GATA6, Transcription factor GATA-6, Homo sapiens

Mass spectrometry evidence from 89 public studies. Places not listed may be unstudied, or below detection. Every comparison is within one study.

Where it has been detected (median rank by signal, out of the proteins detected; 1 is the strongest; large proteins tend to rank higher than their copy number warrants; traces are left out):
- Flp-In T-REx 293 cells; rank 2100 of 8300 (1 study)
- pancreas; rank 1600 of 4100 (2 studies, 1400 to 1900)
- LS174T cells; rank 2100 of 6000 (1 study)
- KM12 cells; rank 2300 of 6700 (1 study)
- colon organoids; rank 2800 of 7500 (1 study)
- enteroids; rank 2600 of 6300 (1 study)
- iPSC-derived cardiomyocytes; rank 3300 of 8800 (2 studies, 3100 to 3400)
- Caco-2 cells; rank 2500 of 5200 (3 studies, 640 to 3200)
- metastatic pancreatic ductal adenocarcinoma tumor; rank 2900 of 7000 (1 study)
- jejunal enteroids; rank 3100 of 6700 (1 study)
- jejunal mucosa; rank 3200 of 6400 (1 study)
- granulosa cells; rank 3000 of 5700 (1 study)
- Caco-2 cells (Homo sapiens with Severe acute respiratory syndrome coronavirus 2); rank 3100 of 6100 (2 studies, 3000 to 3300)
- Huh7 cells (Homo sapiens with Severe acute respiratory syndrome coronavirus 2); rank 2700 of 4200 (1 study)
- jejunal enterocytes; rank 3300 of 6200 (1 study)
- Hs 578T cells; rank 3200 of 5800 (1 study)
- LS180 cells; rank 4500 of 11000 (1 study)
- T-REx-293 cells; rank 4200 of 8900 (1 study)
- AGS cells; rank 3600 of 6400 (2 studies, 3300 to 4000)
- Huh7 cells; rank 4400 of 9000 (4 studies, 3400 to 5200)
- cardiac organoids; rank 3300 of 5100 (2 studies, 2500 to 4200)
- SW1463 cells; rank 4400 of 8600 (1 study)
- Calu-3 cells; rank 4100 of 7400 (2 studies, 3800 to 4300)
- Calu-3 cells (Homo sapiens with Severe acute respiratory syndrome coronavirus 2); rank 4200 of 7500 (2 studies, 4100 to 4300)
- gastric cancer cell lines; rank 4200 of 7500 (1 study)
- intestinal organoid monolayers (Homo sapiens with microbial community); rank 4000 of 6300 (1 study)
- HEK293 cells; rank 4400 of 7700 (15 studies, middle half 4000 to 5000)
- KM12L4a cells; rank 3800 of 5600 (1 study)
- Flp-In 293 cells; rank 4500 of 7700 (1 study)
- HEK293T cells; rank 4500 of 7200 (9 studies, middle half 3100 to 4800)
- transplanted colon organoids; rank 4400 of 6700 (1 study)
- trophectoderm-like cells; rank 5300 of 8600 (1 study)
- SK-MEL-28 cells; rank 6500 of 11000 (1 study)
- aortic endothelial cells; rank 5900 of 8600 (1 study)
- MIA PaCa-2 cells; rank 6000 of 8600 (1 study)
- prostate cancer cells; rank 6400 of 9600 (1 study)
- HCT116 cells; rank 6800 of 11000 (1 study)
- colorectal tumor; rank 6800 of 10000 (1 study)
- 1321N1 cells; rank 7400 of 11000 (1 study)

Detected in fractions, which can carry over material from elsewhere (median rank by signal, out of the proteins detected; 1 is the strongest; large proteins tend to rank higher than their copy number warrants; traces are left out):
- HEK293 cells, chromatin; rank 1300 of 4500 (1 study)
- HEK293F cells, nucleus; rank 1500 of 5100 (1 study)

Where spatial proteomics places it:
- nucleus; NCI-H1568 cells, NCI-H1975 cells, NCI-H2009 cells, HEK293 cells
- nucleosol; NCI-H322 cells

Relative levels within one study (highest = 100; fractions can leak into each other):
- stomach cancer cell lines 100, autonomic ganglia cancer cell lines 77, pleura cancer cell lines 57, thyroid cancer cells 53, down to central nervous system cancer cell lines 6
- BT-549 cells 100, HCC1937 cells 58, HCC1569 cells 53, SK-BR-3 cells 43, down to LCC2 cells 17
- CAL-51 cells 100, SUM149PT cells 53, MDA-MB-157 cells 42, HCC1419 cells 39, down to T47D cells 25
- BT-549 cells 100, HCC1937 cells 81, MDA-MB-231 cells 42, MDA-MB-468 cells 32, down to HCC2157 cells 23
- HuH-6 cells 100, Huh7 cells 56, Hep3B cells 25, SNU-182 cells 12, down to HuH-1 cells 2
- Huh-6 cells 100, Huh7 cells 56, Hep3B cells 25, SNU-182 cells 12, down to HuH-1 cells 2

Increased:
- human A549 lung epithelial cells carrying an ISG15-promoter Renilla reporter (AIR cells); IFN-beta deltaS13 10x vs mock: 1.9-fold (n=3)
- embryoid bodies differentiated from human HS980 embryonic stem cells vs human HS980 embryonic stem cells; embryoid body differentiation vs undifferentiated stem cells: 1.5-fold (n=3)
- human HCC827 lung adenocarcinoma cells; gefitinib-resistant HCC827/GR vs parental HCC827: quantified only in GR resistant (n=3)
- human HEK293T cells; chronic heat stress 39 °C for 1 day vs 37 °C, wild type: 2.4-fold (n=3)
- human HEK293T cells; chronic heat stress 39 °C for 4 days vs 37 °C, wild type: 2.1-fold (n=3)
- human HEK293T cells; chronic heat stress 39 °C for 4 days vs 37 °C, Hsp90α knockout: 1.9-fold (n=3)
- human HepG2 cells; JMJD5 knockout vs wild type: 1.7-fold (n=3)
- human HMC3 microglial cells; narciclasine (24 h) vs DMSO: 2.5-fold (n=3)
- human HMC3 microglial cells; Torin2 (24 h) vs DMSO: 4.5-fold (n=3)
- induced hepatocytes differentiated from human iPSCs in culture vs human induced pluripotent stem cells; induced hepatocytes vs iPSCs, both control: quantified only in iHep control (n=5)
- human Ff-I01 iPSCs differentiated into hepatocyte-like cells in 2D culture; day 4 of differentiation vs day 0 iPSCs: 29-fold (n=2)
- human Ff-I01 iPSCs differentiated into hepatocyte-like cells in 2D culture; day 7 of differentiation vs day 0 iPSCs: 8.3-fold (n=3)
- human Ff-I01 iPSCs differentiated into hepatocyte-like cells in 2D culture; day 9 of differentiation vs day 0 iPSCs: 9-fold (n=3)
- human Ff-I01 iPSCs differentiated into hepatocyte-like cells in 2D culture; day 11 of differentiation vs day 0 iPSCs: 7.8-fold (n=3); this study has 2 more such comparisons
- pancreatic cells differentiated in vitro from human embryonic stem cell line HUES8; day 59 duct-like organoids vs day 13 pancreatic progenitors: 1.8-fold (n=3)
- human naive pluripotent stem cells differentiated in 2D culture toward trophectoderm; 2% DMSO vs N2B27 medium without DMSO: 1.7-fold

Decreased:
- human Caco-2 cells; TNFa-mix vs untreated: 2-fold (n=6)
- colorectal cancer patient-derived organoid cells expanded in culture; interferon gamma (600 ng/ml, 48 h) vs DMSO vehicle control: 1.7-fold (n=3)
- human HEK293 cells; BI03058451 (1 µM, 24 h) vs DMSO: 1.6-fold (n=3)
- human HEK293 cells; cycloheximide (100 µg/ml, 24 h) vs DMSO: 1.5-fold (n=3)
- human HEK293 cells; CC-885 (1 µM, 24 h) vs DMSO: 1.5-fold (n=3)
- human HEK293 wild-type cells; hypoxia (1% O2, 1 week) vs normoxia (21% O2): 1.8-fold (n=3)
- human HEK cells with inducible His-tagged SPG7; doxycycline-induced SPG7 E409Q vs uninduced (DMSO): 1.5-fold (n=5)
- human HEK293T cells; MLN4924 vs DMSO in cysteine-free medium: 1.5-fold (n=4)
- human HepG2 hepatoma cells; diclofenac plus interleukin-6 vs interleukin-6 alone: 2.1-fold (n=3)
- human HepG2 hepatoma cells; diclofenac vs DMSO vehicle: 2-fold (n=3)
- human Huh7 hepatoma cells; MERS-CoV infection (24 h) vs mock: 1.4-fold (n=3)
- human Huh7 hepatoma cells; 10 mM FAC with copper vs untreated: 1.6-fold (n=4)
- human SW1222 colorectal cancer cells; hypoxia vs normoxia, both at pH 7.4: 1.9-fold (n=3)
- human SW1222 colorectal cancer cells; hypoxia vs normoxia, both at pH 6.4: 2.2-fold (n=3)
- human SW1222 colorectal cancer cells; acidic pH 6.4 vs pH 7.4, both in hypoxia: 1.8-fold (n=3)

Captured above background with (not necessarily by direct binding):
- APEX proximity-labelling streptavidin pull-downs from human HEK293 cells expressing mu-opioid receptor; EYA4-APEX vs cytosolic APEX: 12-fold (n=3)
- anti-GFP pull-downs from human HEK293 cells; GFP-NRBP1 pull-down vs wild-type cells (no GFP), untreated: 2.6-fold (n=5, technical repeats)
- anti-GFP pull-downs from human HEK293 cells; GFP-NRBP1 pull-down vs wild-type cells (no GFP), both treated with 0.5 M sorbitol for 30 min: 3.7-fold (n=5, technical repeats)
- GFP-Trap pull-downs from nuclear-enriched extracts of human HEK293 Flp-In T-REx cells; eGFP-FAN1 pull-down vs parental cells without GFP-FAN1: 4.8-fold (n=4)
- streptavidin pull-downs of biotinylated proteins from human HEK293T cells; C-terminal BirA-PAX3-FOXO1 proximity labelling vs BirA alone: quantified only in C-BirA PAX3-FOXO1 (n=4)
- streptavidin pull-downs of biotinylated proteins from human HEK293T cells expressing miniTurbo fusions; MAFG miniTurbo pull-down (DMSO) vs NLS-miniTurbo control: quantified only in MAFG DMSO (n=2)

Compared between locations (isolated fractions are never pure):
- Homo sapiens HEK293F cells; nuclear fraction vs cytoplasmic fraction: 10-fold higher (n=4)

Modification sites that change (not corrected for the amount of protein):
- S377 phosphorylation (Q92908): human RPE1 epithelial cells; DYRK1B-SFB overexpression (doxycycline, 36 h) vs DYRK1B control line: 3.1-fold higher (n=2)
- T515 phosphorylation (Q92908): human cardiac myocytes (HCM) in culture; 10% serum (10 min) vs untreated: 2.4-fold higher (n=4)